Title: Schizosaccharomyces pombe SPCC191.01 (Uncharacterized protein C191.01)

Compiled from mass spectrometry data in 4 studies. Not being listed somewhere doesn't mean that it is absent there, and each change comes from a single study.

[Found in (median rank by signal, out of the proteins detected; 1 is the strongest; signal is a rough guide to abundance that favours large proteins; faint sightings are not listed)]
  cultured cells  #1700 of 3000 (2 studies, 1100 to 2200)

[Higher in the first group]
  fission yeast p41-nmt1:slp1 cells grown in EMM | thiamine (3 h, slp1 repression) vs no thiamine (3 h) | 1.5-fold (n=4)
  fission yeast p41-nmt1:slp1 cells grown in EMM | thiamine (4 h, slp1 repression) vs 0 h | 1.7-fold (n=4)
  fission yeast p41-nmt1:slp1 cells grown in EMM | thiamine (5 h, slp1 repression) vs 0 h | 1.9-fold (n=4)
  fission yeast p41-nmt1:slp1 cells grown in EMM | thiamine (6 h, slp1 repression) vs 0 h | 1.7-fold (n=4)
  Schizosaccharomyces pombe whole-cell lysates | phosphate-free medium for 4 h vs before starvation | 2.6-fold
  Schizosaccharomyces pombe whole-cell lysates | phosphate-free medium for 8 h vs before starvation | 5.2-fold
  Schizosaccharomyces pombe whole-cell lysates | phosphate-free medium for 12 h vs before starvation | 6.1-fold
  Schizosaccharomyces pombe whole-cell lysates | phosphate-free medium for 24 h vs before starvation | 6.9-fold